Flt1 – Vascular endothelial growth factor receptor 1 in Mus musculus [P35969]

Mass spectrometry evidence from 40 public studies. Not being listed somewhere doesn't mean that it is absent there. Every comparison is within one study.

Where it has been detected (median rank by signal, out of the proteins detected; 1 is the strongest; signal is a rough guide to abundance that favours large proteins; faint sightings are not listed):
- cerebral microvessels	no. 880 of 2300 (1 study)
- brain endothelial cells	no. 1300 of 4900 (4 studies, 760 to 2700)
- nucleus pulposus	no. 1300 of 4300 (1 study)
- cortical GFP-negative cells	no. 2000 of 4700 (1 study)
- forebrain	no. 2700 of 7600 (1 study)
- glomeruli	no. 3200 of 9700 (1 study)
- lung	no. 2600 of 6600 (7 studies, 1400 to 4700)
- brown adipose tissue	no. 3000 of 7900 (1 study)
- glomerulus	no. 3000 of 7400 (2 studies, 1700 to 4300)
- kidney glomerulus	no. 3300 of 8800 (1 study)
- femur	no. 2900 of 6200 (1 study)
- visceral adipose tissue	no. 3500 of 8700 (1 study)
- forearm bone	no. 3200 of 6400 (1 study)
- subcutaneous adipose tissue	no. 3900 of 8700 (1 study)
- bone marrow-derived macrophages	no. 3400 of 6100 (1 study)
- kidney	no. 4400 of 8600 (2 studies, 1500 to 7400)
- cardiomyocytes	no. 3700 of 5500 (1 study)
- thoracic aorta	no. 5000 of 7900 (1 study)
- cerebral cortex	no. 5500 of 8600 (1 study)
- brain	no. 6200 of 9700 (2 studies, 6000 to 6300)

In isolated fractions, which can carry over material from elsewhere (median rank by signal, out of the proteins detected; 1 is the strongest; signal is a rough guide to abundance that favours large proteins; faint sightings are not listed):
- dermal microvascular endothelial cells, extracellular vesicles	no. 410 of 3300 (1 study)
- 9091 pancreatic cancer cells, culture medium	no. 520 of 2700 (1 study)
- brain endothelial cells, culture medium	no. 550 of 2000 (1 study)
- brain microvessels, microvascular fragments	no. 2400 of 9100 (1 study)

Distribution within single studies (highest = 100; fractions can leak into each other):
- lung 100, kidney 26, gonadal adipose tissue 21, brain 18, down to subcutaneous white adipose tissue 17
- fractions of 4T1 cells: small extracellular vesicles 100, 2800 g pellet 58, large extracellular vesicles 49

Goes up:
- membrane fraction of bone marrow cells from INR leukemic mice co-cultured with bone marrow endothelial cells; Compound 27 Elovl1 inhibitor (7 days) vs vehicle: 2.1x (n=3)
- mouse embryonic fibroblasts and early iPSC colonies during reprogramming with Yamanaka factors; CYLD-deficient vs wild-type, day 3 of reprogramming: 2x (n=3)
- whole lung of C57BL/6 mice; old (24 months) vs young (3 months): 2.3x (n=4)
- mouse embryonic fibroblast (MEF) cells; osmotic stress (sucrose 450 mosm/L, 24 h) vs control medium, both mock transfected: quantified only in mock osmotic (n=5)
- mouse embryonic fibroblast (MEF) cells; osmotic stress (sucrose 450 mosm/L, 24 h) vs control medium, both Bpgm knockdown: 23x (n=5)

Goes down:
- secreted proteins in concentrated culture supernatant of mouse 9091 pancreatic cancer cells; trametinib plus nintedanib (3 days) vs untreated: 84x (n=3)
- secreted proteins in concentrated culture supernatant of mouse 9091 pancreatic cancer cells; trametinib plus nintedanib (7 days) vs untreated: 170x (n=3)
- small extracellular vesicles from mouse brain endothelial cells; 1 µM angiotensin II vs control: 2.7x (n=3)
- cultured dorsal root ganglion explants of adult wild-type mice; oxaliplatin (50 uM, 48 h) vs vehicle: quantified only in Vehicle (n=4)
- mouse embryonic fibroblasts and early iPSC colonies during reprogramming with Yamanaka factors; day 3 vs day 0 of reprogramming, wild-type: 2.1x (n=3)
- mouse EPP2 pancreatic cancer cells with doxycycline-induced Cas9; Ctu1 knockout vs control, both with 50 nM rapamycin: 1.6x (n=5)
- mouse EPP2 pancreatic cancer cells with doxycycline-induced Cas9; Elp3 knockout vs control, both with 50 nM rapamycin: 2.3x (n=5)

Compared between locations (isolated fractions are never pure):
- Mus musculus; isolated brain endothelial cells vs full brain tissue: 25x higher (n=4)
- Mus musculus nuclear extract; lung vs liver, ZT10: quantified only in Lung ZT10 (n=3)

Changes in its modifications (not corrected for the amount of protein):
- Y1169 phosphotyrosine (P35969): mouse NMuMG mammary epithelial cells stably expressing the indicated construct; Fgfr2 lacking exon 18 vs full-length Fgfr2: 1.9x higher (n=3)
- Y1213 phosphotyrosine (P35969): mouse NMuMG mammary epithelial cells stably expressing the indicated construct; Fgfr2 lacking exon 18 vs full-length Fgfr2: 2.2x lower (n=3)